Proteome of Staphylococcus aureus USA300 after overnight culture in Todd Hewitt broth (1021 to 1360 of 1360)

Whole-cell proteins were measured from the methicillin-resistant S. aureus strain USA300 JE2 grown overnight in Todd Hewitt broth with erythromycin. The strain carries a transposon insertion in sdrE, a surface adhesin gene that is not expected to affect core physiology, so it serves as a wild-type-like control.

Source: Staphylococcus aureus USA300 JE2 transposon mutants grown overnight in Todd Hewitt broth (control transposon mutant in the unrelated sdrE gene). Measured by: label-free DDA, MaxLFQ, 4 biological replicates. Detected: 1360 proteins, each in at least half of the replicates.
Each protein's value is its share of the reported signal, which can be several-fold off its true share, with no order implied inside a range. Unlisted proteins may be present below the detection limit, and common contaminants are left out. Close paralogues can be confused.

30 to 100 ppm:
Gene	Name
accB	Acetyl-CoA carboxylase, biotin carboxyl carrier protein
araB	Ribulokinase
arcA	Arginine deiminase
aroK	Shikimate kinase
coaD	Phosphopantetheine adenylyltransferase
dacA	Diadenylate cyclase
engB	Probable GTP-binding protein EngB
fhuA	Ferrichrome transport ATP-binding protein fhuA
folB	7,8-dihydroneopterin aldolase
glpP	Glycerol uptake operon antiterminator regulatory protein
glvC	PTS system, arbutin-like IIBC component
gntP	Gluconate permease
gntR	Gluconate operon transcriptional repressor
hemA	Glutamyl-tRNA reductase
hflX	GTPase HflX
HMPREF0776_1508	Excinuclease ABC subunit B
lacA	Galactose-6-phosphate isomerase subunit LacA
lacE	PTS system, lactose-specific IIBC component
lytH	Probable cell wall amidase LytH
metB	Cystathionine gamma-synthase
metN2	Methionine import ATP-binding protein MetN 2
mgtE	Magnesium transporter MgtE
miaB	tRNA-2-methylthio-N(6)-dimethylallyladenosine synthase
mutM	Formamidopyrimidine-DNA glycosylase
nagE	Phosphotransferase system, N-acetylglucosamine-specific IIBC component
nanA	N-acetylneuraminate lyase
pgsA	CDP-diacylglycerol--glycerol-3-phosphate 3-phosphatidyltransferase
phoR	Sensory box histidine kinase PhoR
purQ	Phosphoribosylformylglycinamidine synthase subunit PurQ
recJ	Single-stranded-DNA-specific exonuclease RecJ
rimM	Ribosome maturation factor RimM
rpoF	RNA polymerase sigma factor
rsfS	Ribosomal silencing factor RsfS
ruvB	Holliday junction branch migration complex subunit RuvB
SAUSA300_0086	Uncharacterized protein
SAUSA300_0137	Transcriptional regulator, GntR family
SAUSA300_0175	Putative lipoprotein
SAUSA300_0209	Maltodextrin-binding protein
SAUSA300_0237	Inosine-uridine preferring nucleoside hydrolase
SAUSA300_0307	5-nucleotidase, lipoprotein e(P4) family
SAUSA300_0373	Uncharacterized protein
SAUSA300_0427	Na+-translocating membrane potential-generating system MpsC domain-containing protein
SAUSA300_0566	Amino acid permease
SAUSA300_0602	Uncharacterized protein
SAUSA300_0628	Teichoic acid biosynthesis protein D
SAUSA300_0632	Uncharacterized protein
SAUSA300_0692	DoxX family protein
SAUSA300_0701	Carboxyltransferase domain-containing protein
SAUSA300_0724	Putative lipoprotein
SAUSA300_0732	YigZ family protein
SAUSA300_0755	Glycolytic operon regulator
SAUSA300_0777	Cold shock protein
SAUSA300_0788	Nitroreductase family protein
SAUSA300_0830	DUF1027 domain-containing protein
SAUSA300_0978	ABC transporter, ATP-binding protein
SAUSA300_0997	UPF0223 protein SAUSA300_0997
SAUSA300_1040	Cell division protein ZapA
SAUSA300_1042	DNA-dependent DNA polymerase family X
SAUSA300_1175	Uncharacterized protein
SAUSA300_1216	Cardiolipin synthase
SAUSA300_1252	Amino acid carrier protein
SAUSA300_1537	Ribosomal RNA small subunit methyltransferase E
SAUSA300_1565	Putative urea amidolyase
SAUSA300_1566	Carboxyltransferase domain-containing protein
SAUSA300_1631	Replication initiation and membrane attachment protein
SAUSA300_1667	Putative glycerophosphoryl diester phosphodiesterase
SAUSA300_1669	Aminotransferase, class V
SAUSA300_1699	Pseudouridine synthase
SAUSA300_1908	Uncharacterized protein
SAUSA300_1971	Phi77 ORF017-like protein
SAUSA300_1980	Acetyltransferase, GNAT family
SAUSA300_2004	Gcp-like domain-containing protein
SAUSA300_2005	tRNA threonylcarbamoyladenosine biosynthesis protein TsaE
SAUSA300_2086	Uncharacterized protein
SAUSA300_2297	Uncharacterized protein
SAUSA300_2299	Multidrug resistance protein A, drug resistance transporter
SAUSA300_2314	CDP-glycerol glycerophosphotransferase family protein
SAUSA300_2343	Respiratory nitrate reductase, alpha subunit
SAUSA300_2358	ABC transporter, permease protein
SAUSA300_2377	Glycerate kinase
SAUSA300_2417	Putative transporter
SAUSA300_2461	Glyoxalase family protein
SAUSA300_2485	Methylated-DNA--protein-cysteine methyltransferase
SAUSA300_2505	Acetyltransferase, GNAT family
sbcC	Nuclease SbcCD subunit C
tcaR	Transcriptional regulator TcaR
thiE	Thiamine-phosphate synthase
tsaD	tRNA N6-adenosine threonylcarbamoyltransferase
uppP	Undecaprenyl-diphosphatase

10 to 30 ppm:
Gene	Protein name
acpS	Holo-[acyl-carrier-protein] synthase
alsS	Alpha-acetolactate synthase
argF	Ornithine carbamoyltransferase
argG	Argininosuccinate synthase
arlS	Signal transduction histidine-protein kinase ArlS
birA	Bifunctional ligase/repressor BirA
budA	Alpha-acetolactate decarboxylase
cap5P	Capsular polysaccharide biosynthesis protein Cap5P
cdd	Cytidine deaminase
coaW	Type II pantothenate kinase
copZ	Copper chaperone CopZ
cvfC	Conserved virulence factor C
dnaG	DNA primase
ecfA2	Energy-coupling factor transporter ATP-binding protein EcfA2
fmtC	Phosphatidylglycerol lysyltransferase
folC	Folylpolyglutamate synthase
gltS	Sodium/glutamate symporter
gltT	Proton/sodium-glutamate symport protein
graR	Response regulator protein GraR
hisC	Histidinol-phosphate aminotransferase
HMPREF0776_1204	Putative alpha,alpha-phosphotrehalase
HMPREF0776_1281	Uncharacterized protein
HMPREF0776_1912	5-nucleotidase family protein
HMPREF0776_2188	Polyphenol oxidase
HMPREF0776_2494	Putative heptaprenyl diphosphate synthase component II
hptR	Transcriptional regulatory protein HptR
hptS	Sensor protein kinase HptS
kdpE	DNA-binding response regulator, KdpE
lacD	Tagatose 1,6-diphosphate aldolase
lacF	PTS system, lactose-specific IIA component
lgt	Phosphatidylglycerol--prolipoprotein diacylglyceryl transferase
lytR	Transcriptional regulatory protein LytR
malR	Maltose operon transcriptional repressor
menA	1,4-dihydroxy-2-naphthoate octaprenyltransferase
mgt	Monofunctional glycosyltransferase
mnhC1	Na(+)/H(+) antiporter subunit C1
mnhD1	Na(+)/H(+) antiporter subunit D1
moaE	Molybdopterin converting factor, subunit 2
mobB	Molybdopterin-guanine dinucleotide biosynthesis protein B
mscL	Large-conductance mechanosensitive channel
msrR	Peptide methionine sulfoxide reductase regulator MsrR
pbp4	Penicillin-binding protein 4
pcp	Pyrrolidone-carboxylate peptidase
potD	Spermidine/putrescine ABC transporter, spermidine/putrescine-binding protein
priA	Primosomal protein N
prmA	Ribosomal protein L11 methyltransferase
pstS	Phosphate-binding protein PstS
queC	7-cyano-7-deazaguanine synthase
queH	Epoxyqueuosine reductase QueH
recD2	ATP-dependent RecD-like DNA helicase
recR	Recombination protein RecR
rsgA	Small ribosomal subunit biogenesis GTPase RsgA
SAUSA300_0012	Putative homoserine O-acetyltransferase
SAUSA300_0022	YycH protein
SAUSA300_0023	YycI protein
SAUSA300_0027	Uncharacterized protein
SAUSA300_0089	tRNA-dihydrouridine synthase
SAUSA300_0093	Transcriptional regulator, LysR family domain protein
SAUSA300_0128	Uncharacterized protein
SAUSA300_0179	Formate dehydrogenase
SAUSA300_0236	PTS system, IIBC components
SAUSA300_0296	TIGR01741 family protein
SAUSA300_0301	TIGR01741 family protein
SAUSA300_0328	Lipoate--protein ligase
SAUSA300_0350	Transcriptional regulator, Cro/CI family-related protein
SAUSA300_0356	Cyclase family protein
SAUSA300_0361	ParB-like partition protein
SAUSA300_0394	FAD/NAD(P)-binding Rossmann fold Superfamily
SAUSA300_0406	Putative restriction/modification system specificity protein
SAUSA300_0451	Acetyltransferase, GNAT family
SAUSA300_0518	NYN domain-containing protein
SAUSA300_0553	DUF1806 family protein
SAUSA300_0577	Putative transcriptional regulator
SAUSA300_0600	Hydrolase, haloacid dehalogenase-like family
SAUSA300_0617	Na+/H+ antiporter
SAUSA300_0631	Putative nucleoside transporter
SAUSA300_0643	Acetyltransferase, GNAT family
SAUSA300_0647	ABC transporter, ATP-binding protein
SAUSA300_0665	Acetyltransferase, GNAT family
SAUSA300_0674	Oxidoreductase, aldo/keto reductase family
SAUSA300_0679	Uncharacterized protein
SAUSA300_0683	Transcriptional regulator, DeoR family
SAUSA300_0704	ABC transporter, ATP-binding protein
SAUSA300_0725	Bacillithiol system redox-active protein YtxJ
SAUSA300_0730	Uncharacterized membrane protein SAUSA300_0730
SAUSA300_0771	Acetyltransferase, GNAT family
SAUSA300_0795	Putative thioredoxin
SAUSA300_0814	Abi family protein
SAUSA300_0825	Probable nitronate monooxygenase
SAUSA300_0831	Cytosolic protein
SAUSA300_0858	S1 motif domain-containing protein
SAUSA300_0925	5 nucleotidase family protein
SAUSA300_0980	Putative membrane protein
SAUSA300_1012	UPF0358 protein SAUSA300_1012
SAUSA300_1018	SCP-like extracellular protein
SAUSA300_1026	DUF177 domain-containing protein
SAUSA300_1051	Phosphoesterase
SAUSA300_1129	UPF0122 protein SAUSA300_1129
SAUSA300_1199	Putative aluminium resistance protein
SAUSA300_1204	DNA-binding protein
SAUSA300_1215	Uncharacterized protein
SAUSA300_1225	Aspartokinase
SAUSA300_1298	Putative XpaC protein
SAUSA300_1301	Uncharacterized protein
SAUSA300_1312	Acetyltransferase, GNAT family
SAUSA300_1350	NTP pyrophosphohydrolase MazG-like domain-containing protein
SAUSA300_1458	Glyoxalase family protein
SAUSA300_1463	Bacilliredoxin SAUSA300_1463
SAUSA300_1505	Metallo-beta-lactamase domain-containing protein
SAUSA300_1509	Peptidase, rhomboid family
SAUSA300_1510	5-formyltetrahydrofolate cyclo-ligase
SAUSA300_1516	ABC transporter, ATP-binding protein
SAUSA300_1524	CBS domain pair protein
SAUSA300_1556	Putative GTP-binding protein
SAUSA300_1573	Putative pre-16S rRNA nuclease
SAUSA300_1577	TPR domain protein
SAUSA300_1651	CBS domain protein
SAUSA300_1668	OsmC/Ohr family protein
SAUSA300_1693	Metallo-beta-lactamase domain-containing protein
SAUSA300_1695	Aminoglycoside phosphotransferase domain-containing protein
SAUSA300_1700	Polysaccharide biosynthesis protein
SAUSA300_1739	Excalibur calcium-binding domain-containing protein
SAUSA300_1740	DUF4352 domain-containing protein
SAUSA300_1785	Putative ABC transporter protein EcsB
SAUSA300_1796	UPF0754 membrane protein SAUSA300_1796
SAUSA300_1798	DNA-binding response regulator
SAUSA300_1847	Putative multidrug export ATP-binding/permease protein SAUSA300_1847
SAUSA300_1850	Metal-dependent hydrolase
SAUSA300_1852	Putative ABC transporter, ATP-binding protein
SAUSA300_1867	Cell wall-active antibiotics response LiaF-like C-terminal domain-containing protein
SAUSA300_1892	UPF0316 protein SAUSA300_1892
SAUSA300_1895	Nitric oxide synthase oxygenase
SAUSA300_1899	Isochorismatase-like domain-containing protein
SAUSA300_1906	DUF4097 domain-containing protein
SAUSA300_1910	Putative membrane protein
SAUSA300_1914	GntR family regulatory protein
SAUSA300_2030	Putative membrane protein
SAUSA300_2041	Uncharacterized protein
SAUSA300_2043	Copper-sensing transcriptional repressor CsoR
SAUSA300_2045	HD domain protein
SAUSA300_2070	Threonylcarbamoyl-AMP synthase
SAUSA300_2077	Uncharacterized protein
SAUSA300_2148	Alpha/beta hydrolase
SAUSA300_2156	Lactose phosphotransferase system repressor
SAUSA300_2159	Aldo/keto reductase family protein
SAUSA300_2168	AAA+ ATPase domain-containing protein
SAUSA300_2209	Uncharacterized protein
SAUSA300_2234	Inosine-uridine preferring nucleoside hydrolase
SAUSA300_2262	Putative membrane protein
SAUSA300_2271	Phosphosugar-binding transcriptional regulator
SAUSA300_2276	Peptidase, M20/M25/M40 family
SAUSA300_2279	LysR family regulatory protein
SAUSA300_2289	DUF805 domain-containing protein
SAUSA300_2330	DUF3139 domain-containing protein
SAUSA300_2339	GAF domain-containing protein
SAUSA300_2350	Activator of Hsp90 ATPase homologue 1/2-like C-terminal domain-containing protein
SAUSA300_2381	Peptidase C39-like domain-containing protein
SAUSA300_2384	Putative Na+/H+ antiporter
SAUSA300_2387	NAD dependent epimerase/dehydratase family protein
SAUSA300_2430	Uncharacterized lipoprotein SAUSA300_2430
SAUSA300_2445	Transcriptional regulator, MerR family
SAUSA300_2449	Putative transporter
SAUSA300_2452	Transcriptional regulator, MarR family
SAUSA300_2459	Transcriptional regulator, MarR family
SAUSA300_2464	Hydrolase, haloacid dehalogenase-like family
SAUSA300_2504	Acyltransferase
SAUSA300_2513	NmrA-like domain-containing protein
SAUSA300_2516	Oxidoreductase, short chain dehydrogenase/reductase family
SAUSA300_2522	DUF4176 domain-containing protein
SAUSA300_2547	HTH-type transcriptional regulator
SAUSA300_2548	Metallo-beta-lactamase domain-containing protein
SAUSA300_2593	Flavin reductase like domain-containing protein
SAUSA300_2627	2-oxoglutarate/malate translocator
sbcD	Nuclease SbcCD subunit D
scdA	Iron-sulfur cluster repair protein ScdA
scrR	Sucrose operon repressor
sdcS	Sodium-dependent dicarboxylate transporter SdcS
smpB	SsrA-binding protein
tagA	N-acetylglucosaminyldiphosphoundecaprenol N-acetyl-beta-D-mannosaminyltransferase
tcaA	Membrane-associated protein TcaA
tdcB	L-threonine dehydratase catabolic TdcB
thiI	Probable tRNA sulfurtransferase
thrB	Homoserine kinase
ugtP	Processive diacylglycerol beta-glucosyltransferase
ung	Uracil-DNA glycosylase
ureG	Urease accessory protein UreG
uvrC	UvrABC system protein C
vraS	Sensor protein VraS

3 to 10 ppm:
Symbol	Name
arcB	Ornithine carbamoyltransferase
aroE	Shikimate dehydrogenase (NADP(+))
arsC	Arsenate reductase
corA	Magnesium transport protein CorA
fosB	Metallothiol transferase FosB
gntK	Gluconate kinase
HMPREF0776_1578	Integral membrane protein
HMPREF0776_1657	Branched-chain amino acid transport protein
HMPREF0776_2161	Uncharacterized protein
ispE	Putative 4-diphosphocytidyl-2-C-methyl-D-erythritol kinase
menC	o-succinylbenzoate synthase
metN1	Methionine import ATP-binding protein MetN 1
mnhE1	Na(+)/H(+) antiporter subunit E1
narH	Nitrate reductase, beta subunit
psuG	Pseudouridine-5-phosphate glycosidase
putP	Sodium/proline symporter
rsmI	Ribosomal RNA small subunit methyltransferase I
saeR	Response regulator SaeR
sarX	HTH-type transcriptional regulator SarX
SAUSA300_0031	MaoC-like domain-containing protein
SAUSA300_0084	Persulfide-sensing transcriptional repressor CstR
SAUSA300_0147	5 nucleotidase family protein
SAUSA300_0200	Peptide ABC transporter, ATP-binding protein
SAUSA300_0222	Putative membrane protein
SAUSA300_0229	Putative acyl-CoA transferase FadX
SAUSA300_0314	Sodium:solute symporter family protein
SAUSA300_0330	Putative transport protein SgaT
SAUSA300_0644	NAD-dependent epimerase/dehydratase domain-containing protein
SAUSA300_0667	UPF0178 protein SAUSA300_0667
SAUSA300_0671	ABC transporter, ATP-binding protein, MsbA family
SAUSA300_0673	Cobalamin synthesis protein/P47K family protein
SAUSA300_0729	Integral membrane protein
SAUSA300_0824	CNNM transmembrane domain-containing protein
SAUSA300_0911	Transporter, monovalent cation:proton antiporter-2 (CPA2) family protein
SAUSA300_0956	GCN5-related N-acetyltransferase
SAUSA300_1023	16S rRNA (Guanine(966)-N(2))-methyltransferase RsmD
SAUSA300_1106	Putative lipoprotein
SAUSA300_1184	Thiamine-binding protein domain-containing protein
SAUSA300_1224	Uncharacterized protein
SAUSA300_1332	Putative 5-3 exonuclease
SAUSA300_1393	PhiSLT ORF2067-like protein, phage tail tape measure protein
SAUSA300_1489	DUF961 domain-containing protein
SAUSA300_1536	Threonylcarbamoyladenosine tRNA methylthiotransferase MtaB
SAUSA300_1570	Peptidase, U32 family
SAUSA300_1571	O-methyltransferase family protein
SAUSA300_1701	NAD(P)/FAD-dependent oxidoreductase
SAUSA300_1907	DUF1700 domain-containing protein
SAUSA300_2001	DNA mismatch repair protein-like protein
SAUSA300_2080	Uncharacterized protein
SAUSA300_2103	ABC transporter, ATP-binding protein
SAUSA300_2169	Uncharacterized protein
SAUSA300_2232	Acetyltransferase, GNAT family
SAUSA300_2290	Putative 3-methyladenine DNA glycosylase
SAUSA300_2480	Transcriptional regulator, LysR family
SAUSA300_2563	Putative transcriptional regulator
SAUSA300_2624	Putative membrane protein
SAUSA300_2625	Transcriptional regulator, PadR family
tagG	Transport permease protein
tilS	tRNA(Ile)-lysidine synthase
truA	tRNA pseudouridine synthase A

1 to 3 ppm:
Symbol	Name
SAUSA300_0941	Putative ferrichrome ABC transporter

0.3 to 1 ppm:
Gene	Protein
kdpD	Sensor histidine kinase, KdpD
SAUSA300_0331	Uncharacterized protein